# Plasmodium falciparum PF3D7_1302900 (Uncharacterized protein)

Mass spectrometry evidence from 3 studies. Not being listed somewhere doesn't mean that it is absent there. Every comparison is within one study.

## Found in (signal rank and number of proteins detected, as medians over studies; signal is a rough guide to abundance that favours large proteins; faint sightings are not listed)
* gametocytes: rank 1900 of 4300 (1 study)
* asexual blood stage (Plasmodium falciparum with Homo sapiens): rank 2800 of 5900 (1 study)
* cultured cells: rank 2400 of 3800 (2 studies, 2300 to 2400)